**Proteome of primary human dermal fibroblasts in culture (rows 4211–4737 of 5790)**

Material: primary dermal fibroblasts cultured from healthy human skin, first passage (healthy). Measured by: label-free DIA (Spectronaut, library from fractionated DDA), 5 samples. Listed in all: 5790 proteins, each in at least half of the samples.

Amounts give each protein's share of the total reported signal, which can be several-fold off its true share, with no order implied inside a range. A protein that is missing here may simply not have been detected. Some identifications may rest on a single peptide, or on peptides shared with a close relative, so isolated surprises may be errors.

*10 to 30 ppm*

| Gene name | Accession |
| --- | --- |
| ABCB10 | Q9NRK6 |
| ABCB7 | O75027 |
| ABCD1 | P33897 |
| ABT1 | Q9ULW3 |
| ACAD8 | Q9UKU7 |
| ACADSB | P45954 |
| ACBD6 | Q9BR61 |
| ADGRE5 | P48960 |
| AFAP1 | Q8N556 |
| AKAP13 | Q12802 |
| AKAP8L | Q9ULX6 |
| AKT1 | P31749 |
| ALDH3B1 | P43353 |
| ALG3 | Q92685 |
| ALG6 | Q9Y672 |
| ALG9 | Q9H6U8 |
| AMDHD2 | Q9Y303 |
| AMFR | Q9UKV5 |
| ANAPC4 | Q9UJX5 |
| ANAPC7 | Q9UJX3 |
| ANKMY2 | Q8IV38 |
| ANKZF1 | Q9H8Y5 |
| ANTXR1 | Q9H6X2 |
| ARB2A | Q8WUF8 |
| ARHGAP5 | Q13017 |
| ARID1A | O14497 |
| ARID1B | Q8NFD5 |
| ARMH3 | Q5T2E6 |
| ASDURF | L0R819 |
| ASMTL | O95671 |
| ATE1 | O95260 |
| ATL1 | Q8WXF7 |
| ATP6V0A1 | Q93050 |
| ATXN7L3B | Q96GX2 |
| B3GALT6 | Q96L58 |
| B4GAT1 | O43505 |
| BAD | Q92934 |
| BAG4 | O95429 |
| BAG5 | Q9UL15 |
| BNIP2 | Q12982 |
| BORCS5 | Q969J3 |
| BORCS7 | Q96B45 |
| C1GALT1 | Q9NS00 |
| C2CD2 | Q9Y426 |
| C4orf33 | Q8N1A6 |
| C6 | P13671 |
| CAAP1 | Q9H8G2 |
| CAMK1 | Q14012 |
| CAMLG | P49069 |
| CANT1 | Q8WVQ1 |
| CAPS | Q13938 |
| CBLL1 | Q75N03 |
| CCDC43 | Q96MW1 |
| CCDC51 | Q96ER9 |
| CCDC90B | Q9GZT6 |
| CCDC92 | Q53HC0 |
| CD55 | B1AP13 |
| CDK5 | Q00535 |
| CDS2 | O95674 |
| CEBPB | P17676 |
| CELF2 | A0A1B0GU44 |
| CEP41 | Q9BYV8 |
| CEP97 | Q8IW35 |
| CETN2 | P41208 |
| CHCHD7 | Q9BUK0 |
| CHUK | O15111 |
| CHURC1 | Q8WUH1 |
| CIC | I3L2J0 |
| CIP2A | Q8TCG1 |
| CLASP1 | Q7Z460 |
| CLASP2 | O75122 |
| CLEC2B | Q92478 |
| CMTR1 | Q8N1G2 |
| COA7 | Q96BR5 |
| COG4 | Q9H9E3 |
| COL16A1 | Q07092 |
| COMMD1 | Q8N668 |
| COMMD2 | Q86X83 |
| COQ8B | Q96D53 |
| CORO2A | Q92828 |
| CRIM1 | Q9NZV1 |
| CRIPT | Q9P021 |
| CRTC3 | Q6UUV7 |
| CRYL1 | Q9Y2S2 |
| CTTNBP2NL | Q9P2B4 |
| CUL2 | Q13617 |
| CUL7 | Q14999 |
| CXorf38 | Q8TB03 |
| CYFIP2 | Q96F07 |
| CYP20A1 | Q6UW02 |
| DBR1 | Q9UK59 |
| DCAF1 | Q9Y4B6 |
| DCP1B | Q8IZD4 |
| DDX51 | Q8N8A6 |
| DENND4C | Q5VZ89 |
| DHCR7 | Q9UBM7 |
| DIDO1 | Q9BTC0 |
| DIPK1A | Q5T7M9 |
| DNAJC5 | Q9H3Z4 |
| DSN1 | Q9H410 |
| DSTYK | Q6XUX3 |
| DTD1 | Q8TEA8 |
| DTNBP1 | Q96EV8 |
| DUSP12 | Q9UNI6 |
| DVL2 | O14641 |
| DYM | Q7RTS9 |
| EARS2 | Q5JPH6 |
| EEF1A2 | Q05639 |
| EGR1 | P18146 |
| EHHADH | Q08426 |
| EHMT2 | Q96KQ7 |
| EI24 | O14681 |
| ELOA | A0A024RAC6 |
| EML1 | O00423 |
| EML4 | Q9HC35 |
| EPM2AIP1 | Q7L775 |
| ERAP2 | Q6P179 |
| ERCC2 | P18074 |
| ERGIC3 | Q9Y282 |
| ERMP1 | Q7Z2K6 |
| ERRFI1 | Q9UJM3 |
| ETFDH | Q16134 |
| ETV6 | P41212 |
| EXOC8 | Q8IYI6 |
| EXOSC1 | Q9Y3B2 |
| FAM234A | Q9H0X4 |
| FANCI | Q9NVI1 |
| FAR1 | Q8WVX9 |
| FARP2 | O94887 |
| FAS | P25445 |
| FBLN2 | P98095 |
| FBXO38 | Q6PIJ6 |
| FBXO4 | Q9UKT5 |
| FDX2 | Q6P4F2 |
| FKBP15 | Q5T1M5 |
| FLAD1 | Q8NFF5 |
| FMR1 | Q06787 |
| FOSL2 | P15408 |
| FOXRED1 | Q96CU9 |
| FUCA2 | Q9BTY2 |
| FUT8 | Q9BYC5 |
| FYCO1 | Q9BQS8 |
| GCFC2 | P16383 |
| GFER | P55789 |
| GIPC2 | Q8TF65 |
| GLCE | O94923 |
| GMEB2 | Q9UKD1 |
| GPALPP1 | Q8IXQ4 |
| GPT2 | Q8TD30 |
| GRK2 | P25098 |
| GRK6 | P43250 |
| GSK3A | P49840 |
| GTF3C3 | Q9Y5Q9 |
| GTF3C5 | Q9Y5Q8 |
| HACL1 | Q9UJ83 |
| HAX1 | O00165 |
| HBS1L | Q9Y450 |
| HDAC3 | O15379 |
| HEATR6 | Q6AI08 |
| HEMK2 | Q9Y5N5 |
| HIRIP3 | Q9BW71 |
| HOXC8 | P31273 |
| HPF1 | Q9NWY4 |
| HPS6 | Q86YV9 |
| HSD3B7 | Q9H2F3 |
| HTRA1 | Q92743 |
| IDUA | P35475 |
| IFIT5 | Q13325 |
| IFT20 | Q8IY31 |
| IL6ST | P40189 |
| IMP3 | Q9NV31 |
| INTS10 | Q9NVR2 |
| INTS2 | Q9H0H0 |
| INTS3 | Q68E01 |
| INTS4 | Q96HW7 |
| INTS7 | Q9NVH2 |
| INTS9 | Q9NV88 |
| IP6K1 | Q92551 |
| IPO11 | Q9UI26 |
| IQSEC1 | Q6DN90 |
| ITGA1 | P56199 |
| ITGA11 | Q9UKX5 |
| ITGA7 | Q13683 |
| ITPK1 | Q13572 |
| ITPR1 | Q14643 |
| ITPR2 | Q14571 |
| ITSN2 | Q9NZM3 |
| JAM3 | Q9BX67 |
| JUNB | P17275 |
| KATNAL1 | Q9BW62 |
| KCT2 | Q8NC54 |
| KCTD10 | Q9H3F6 |
| KCTD5 | Q9NXV2 |
| KCTD9 | Q7L273 |
| KDELR1 | P24390 |
| KDM5C | P41229 |
| KIF1C | O43896 |
| KLC4 | Q9NSK0 |
| KLHL42 | Q9P2K6 |
| KNTC1 | P50748 |
| LACTB | P83111 |
| LATS1 | O95835 |
| LAYN | Q6UX15 |
| LEMD3 | Q9Y2U8 |
| LIG1 | P18858 |
| LIG4 | P49917 |
| LOXL2 | Q9Y4K0 |
| LOXL4 | Q96JB6 |
| LPCAT4 | Q643R3 |
| LRBA | P50851 |
| LRRFIP1 | Q32MZ4 |
| LSM6 | P62312 |
| LXN | Q9BS40 |
| MAIP1 | Q8WWC4 |
| MAN1A1 | P33908 |
| MAN2B2 | Q9Y2E5 |
| MAP3K4 | Q9Y6R4 |
| MAP3K7 | O43318 |
| MARCKSL1 | P49006 |
| MARK2 | Q7KZI7 |
| MB21D2 | Q8IYB1 |
| MCAT | Q8IVS2 |
| MCCC1 | Q96RQ3 |
| MCL1 | Q07820 |
| MCU | Q8NE86 |
| MED11 | Q9P086 |
| MED14 | O60244 |
| MED21 | Q13503 |
| MED23 | Q9ULK4 |
| MED25 | Q71SY5 |
| MED29 | Q9NX70 |
| MED30 | Q96HR3 |
| METTL14 | Q9HCE5 |
| METTL16 | Q86W50 |
| METTL3 | Q86U44 |
| MIB1 | Q86YT6 |
| MIEN1 | Q9BRT3 |
| MIER1 | Q8N108 |
| MLH1 | P40692 |
| MLLT1 | Q03111 |
| MLPH | Q9BV36 |
| MMTAG2 | Q9BU76 |
| MNAT1 | P51948 |
| MPI | P34949 |
| MPP1 | Q00013 |
| MRAS | O14807 |
| MRPL1 | Q9BYD6 |
| MRPL2 | Q5T653 |
| MRPL3 | P09001 |
| MRPL33 | O75394 |
| MRPL48 | Q96GC5 |
| MRPS10 | P82664 |
| MRPS15 | P82914 |
| MRPS33 | Q9Y291 |
| MSMO1 | Q15800 |
| MT1E | P04732 |
| MTCL1 | Q9Y4B5 |
| MTHFS | P49914 |
| MTMR1 | Q13613 |
| MTMR2 | Q13614 |
| MTSS1 | O43312 |
| MVK | Q03426 |
| MXRA5 | Q9NR99 |
| NAA30 | Q147X3 |
| NAA40 | Q86UY6 |
| NACAD | O15069 |
| NADK2 | Q4G0N4 |
| NAXD | Q8IW45 |
| NBAS | A2RRP1 |
| NBN | O60934 |
| NDE1 | Q9NXR1 |
| NDEL1 | Q9GZM8 |
| NDUFB5 | O43674 |
| NELFA | Q9H3P2 |
| NELFCD | Q8IXH7 |
| NFATC2IP | Q8NCF5 |
| NFKB2 | Q00653 |
| NFKBIE | O00221 |
| NFS1 | Q9Y697 |
| NIP7 | Q9Y221 |
| NIPBL | Q6KC79 |
| NISCH | Q9Y2I1 |
| NLE1 | Q9NVX2 |
| NMD3 | Q96D46 |
| NMI | Q13287 |
| NMRAL1 | Q9HBL8 |
| NOC3L | Q8WTT2 |
| NOC4L | Q9BVI4 |
| NOL10 | Q9BSC4 |
| NOL6 | Q9H6R4 |
| NOP14 | P78316 |
| NOSIP | Q9Y314 |
| NPR3 | P17342 |
| NRBP2 | Q9NSY0 |
| NSUN4 | Q96CB9 |
| NUB1 | Q9Y5A7 |
| NUBPL | Q8TB37 |
| NUP188 | Q5SRE5 |
| NUP42 | O15504 |
| OCIAD2 | Q56VL3 |
| OGFOD1 | Q8N543 |
| OLFML3 | Q9NRN5 |
| OPLAH | O14841 |
| OSBPL11 | Q9BXB4 |
| OSBPL1A | Q9BXW6 |
| OSBPL6 | Q9BZF3 |
| OSBPL9 | Q96SU4 |
| P3H2 | Q8IVL5 |
| P4HTM | Q9NXG6 |
| PALS1 | Q8N3R9 |
| PANK4 | Q9NVE7 |
| PAQR7 | Q86WK9 |
| PARN | O95453 |
| PARP14 | Q460N5 |
| PBLD | P30039 |
| PBRM1 | Q86U86 |
| PCDH18 | Q9HCL0 |
| PCM1 | Q15154 |
| PCYOX1L | Q8NBM8 |
| PDGFRA | P16234 |
| PDZD8 | Q8NEN9 |
| PEG10 | Q86TG7 |
| PEX19 | P40855 |
| PGM2L1 | Q6PCE3 |
| PHF14 | O94880 |
| PHLDB2 | Q86SQ0 |
| PIEZO1 | Q92508 |
| PIK3CD | O00329 |
| PIK3R4 | Q99570 |
| PITPNM1 | O00562 |
| PJA2 | O43164 |
| PKD2 | Q13563 |
| PLAA | Q9Y263 |
| PLXNA3 | P51805 |
| POGLUT2 | Q6UW63 |
| POLA2 | Q14181 |
| POLD2 | P49005 |
| POMP | Q9Y244 |
| POP4 | O95707 |
| PPFIA1 | Q13136 |
| PPIP5K2 | O43314 |
| PPP1R10 | Q96QC0 |
| PPP1R11 | O60927 |
| PPP1R9B | Q96SB3 |
| PRKAG1 | P54619 |
| PRKAR1B | P31321 |
| PRKCI | P41743 |
| PRORP | O15091 |
| PRP4K | Q13523 |
| PRPF18 | Q99633 |
| PSEN1 | P49768 |
| PSME4 | Q14997 |
| PSMG2 | Q969U7 |
| PTER | Q96BW5 |
| PTGES | O14684 |
| PTPRK | Q15262 |
| PUM3 | Q15397 |
| QSOX2 | Q6ZRP7 |
| RAB2B | Q8WUD1 |
| RABEP2 | Q9H5N1 |
| RAD50 | Q92878 |
| RBBP9 | O75884 |
| RBM12B | Q8IXT5 |
| RELCH | Q9P260 |
| RFC3 | P40938 |
| RGMB | Q6NW40 |
| RGS19 | P49795 |
| RHOT1 | Q8IXI2 |
| RIMOC1 | A6NDU8 |
| RIOX1 | Q9H6W3 |
| RNF113A | O15541 |
| RNF167 | Q9H6Y7 |
| RNF25 | Q96BH1 |
| RNGTT | O60942 |
| RNMT | O43148 |
| RPAP1 | Q9BWH6 |
| RPRD1A | Q96P16 |
| RPS6KA5 | O75582 |
| RRAGA | Q7L523 |
| RRM2B | Q7LG56 |
| RTF1 | Q92541 |
| RUFY3 | Q7L099 |
| RWDD4 | Q6NW29 |
| SAAL1 | Q96ER3 |
| SAMD1 | Q6SPF0 |
| SARM1 | Q6SZW1 |
| SCAF1 | Q9H7N4 |
| SCAF11 | Q99590 |
| SCARF2 | A0A096LNX8 |
| SCO2 | O43819 |
| SCRN3 | Q0VDG4 |
| SEC22A | Q96IW7 |
| SEH1L | Q96EE3 |
| SELENOI | Q9C0D9 |
| SGCE | O43556 |
| SH3BP1 | Q9Y3L3 |
| SH3BP5L | Q7L8J4 |
| SHARPIN | Q9H0F6 |
| SHROOM3 | Q8TF72 |
| SIN3A | Q96ST3 |
| SLBP | Q14493 |
| SLC12A2 | P55011 |
| SLC25A46 | Q96AG3 |
| SLC27A1 | Q6PCB7 |
| SLC27A3 | Q5K4L6 |
| SLC27A4 | Q6P1M0 |
| SLC33A1 | O00400 |
| SLC35F6 | Q8N357 |
| SLC4A1AP | Q9BWU0 |
| SLC4A2 | P04920 |
| SLC7A5 | Q01650 |
| SMAD3 | P84022 |
| SMAD5 | Q99717 |
| SMARCC1 | Q92922 |
| SMG1 | Q96Q15 |
| SNCG | O76070 |
| SOS1 | Q07889 |
| SOWAHC | Q53LP3 |
| SP3 | Q02447 |
| SPRYD7 | Q5W111 |
| SRPK1 | Q96SB4 |
| SRR | Q9GZT4 |
| SRXN1 | Q9BYN0 |
| ST3GAL1 | Q11201 |
| STAG2 | Q8N3U4 |
| STARD3NL | O95772 |
| STAT5A | P42229 |
| STAU2 | Q9NUL3 |
| STS | P08842 |
| STX10 | O60499 |
| STX16 | O14662 |
| STX6 | O43752 |
| SYNPO2 | Q9UMS6 |
| TACC1 | O75410 |
| TAF10 | Q12962 |
| TARBP2 | Q15633 |
| TBC1D10B | Q4KMP7 |
| TBC1D15 | Q8TC07 |
| TBC1D2 | Q9BYX2 |
| TBC1D24 | Q9ULP9 |
| TBC1D4 | O60343 |
| TCEAL4 | Q96EI5 |
| TEAD1 | P28347 |
| TFAP2A | P05549 |
| TFE3 | P19532 |
| TGFBR1 | P36897 |
| TIMM29 | Q9BSF4 |
| TK2 | O00142 |
| TMEM237 | Q96Q45 |
| TMEM41A | Q96HV5 |
| TMEM70 | Q9BUB7 |
| TMEM87B | Q96K49 |
| TNFAIP8 | O95379 |
| TNFRSF10B | O14763 |
| TNS2 | Q63HR2 |
| TOMM7 | Q9P0U1 |
| TP53RK | Q96S44 |
| TPST1 | O60507 |
| TPX2 | Q9ULW0 |
| TRIM16 | O95361 |
| TRIM2 | Q9C040 |
| TRIP4 | Q15650 |
| TRMT2A | Q8IZ69 |
| TTC13 | Q8NBP0 |
| TTC3 | P53804 |
| TTC39C | Q8N584 |
| TXNL4A | P83876 |
| UBAP1 | Q9NZ09 |
| UBE2D1 | P51668 |
| UBE2L6 | O14933 |
| UBE2Q1 | Q7Z7E8 |
| UBE2S | Q16763 |
| UBIAD1 | Q9Y5Z9 |
| UBR1 | Q8IWV7 |
| UBR2 | Q8IWV8 |
| UBR3 | Q6ZT12 |
| UCKL1 | Q9NWZ5 |
| UHRF2 | Q96PU4 |
| UNK | Q9C0B0 |
| UPF2 | Q9HAU5 |
| UQCC2 | Q9BRT2 |
| URB1 | O60287 |
| USP11 | P51784 |
| USP19 | O94966 |
| USP25 | Q9UHP3 |
| USP47 | Q96K76 |
| UTP15 | Q8TED0 |
| UTP3 | Q9NQZ2 |
| VAT1L | Q9HCJ6 |
| VCPIP1 | Q96JH7 |
| VEZT | Q9HBM0 |
| VIPAS39 | Q9H9C1 |
| VIRMA | Q69YN4 |
| VPS11 | Q9H270 |
| VPS11 | A0A087WXL6 |
| VPS13C | Q709C8 |
| VPS25 | Q9BRG1 |
| VPS28 | Q9UK41 |
| VPS33B | Q9H267 |
| VPS37A | Q8NEZ2 |
| VPS53 | Q5VIR6 |
| WAPL | Q7Z5K2 |
| WBP2 | Q969T9 |
| WBP4 | O75554 |
| WDR54 | Q9H977 |
| WDR82 | Q6UXN9 |
| WDR91 | A4D1P6 |
| WNT5B | Q9H1J7 |
| WWTR1 | Q9GZV5 |
| XAB2 | Q9HCS7 |
| XRCC4 | Q13426 |
| XRN1 | Q8IZH2 |
| YIF1A | O95070 |
| YIPF6 | Q96EC8 |
| YTHDF1 | Q9BYJ9 |
| YY1 | P25490 |
| ZC3H18 | Q86VM9 |
| ZDHHC13 | Q8IUH4 |
| ZDHHC3 | Q9NYG2 |
| ZDHHC5 | Q9C0B5 |
| ZFYVE1 | Q9HBF4 |
| ZFYVE16 | Q7Z3T8 |
| ZNF148 | Q9UQR1 |
| ZNF185 | O15231 |
| ZNF579 | Q8NAF0 |
| ZNF638 | Q14966 |
| ZNFX1 | Q9P2E3 |